# Glycine max GMPM1 – 18 kDa seed maturation protein [Q01417]

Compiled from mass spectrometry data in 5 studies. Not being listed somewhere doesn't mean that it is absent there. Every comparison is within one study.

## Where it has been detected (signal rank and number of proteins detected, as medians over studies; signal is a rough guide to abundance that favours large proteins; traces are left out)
  seed  #96 of 3500 (1 study)
  tempeh (microbial community with Glycine max)  #98 of 1100 (1 study)
  alternative protein food  #220 of 4300 (1 study)
  soy milk  #72 of 160 (1 study)
  tofu  #290 of 1300 (1 study)
  radicle  #570 of 3100 (1 study)

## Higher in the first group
  50 mM CaCl2 vs water — radicles of germinating soybean seeds — 6.9× (n=3)